== saps-1 Serine/threonine-protein phosphatase 6 regulatory subunit, Caenorhabditis elegans ==

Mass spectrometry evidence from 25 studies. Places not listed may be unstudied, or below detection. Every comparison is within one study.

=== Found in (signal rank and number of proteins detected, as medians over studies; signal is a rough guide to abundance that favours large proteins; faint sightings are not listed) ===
- young adult [rank 920 of 4900 (3 studies, 710 to 2400)]
- embryo [rank 820 of 1900 (1 study)]
- L4 larva [rank 2000 of 6000 (1 study)]
- whole animal [rank 1900 of 5000 (3 studies, 1000 to 1900)]
- larva [rank 1800 of 3300 (1 study)]
- gonad [rank 1800 of 2700 (1 study)]
- dauer larva [rank 1900 of 3100 (1 study)]
- whole organism [rank 2200 of 4100 (6 studies, 2000 to 2300)]
- whole body [rank 3000 of 5200 (6 studies, 1900 to 3400)]

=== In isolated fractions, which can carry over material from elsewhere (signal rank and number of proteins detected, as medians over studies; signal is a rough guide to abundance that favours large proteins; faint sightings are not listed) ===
- L4 larva, mitochondria [rank 1300 of 5900 (1 study)]

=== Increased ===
- adult day 5 vs adult day 1, in single whole adult Caenorhabditis elegans worms: 1.5-fold (n=11)

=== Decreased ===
- added Hsp17 vs no added chaperone, in soluble fraction of lysate from non-synchronized hsp-17 deletion Caenorhabditis elegans heated at 37 °C: 1.5-fold (n=4)

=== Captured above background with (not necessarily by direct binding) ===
- DAF-16::TurboID pull-down vs control line pull-down, wild-type background, in streptavidin pull-downs of biotinylated proteins from whole Caenorhabditis elegans animals: 130-fold (n=3)
- DAF-16::TurboID pull-down in daf-2(e1370) vs control line pull-down, in streptavidin pull-downs of biotinylated proteins from whole Caenorhabditis elegans animals: 92-fold (n=3)
- TurboID::NPP-14 pull-down vs TurboID::PIE-1 3'UTR control, in TurboID proximity-labelling pull-downs from adult Caenorhabditis elegans: 2.3-fold (n=3)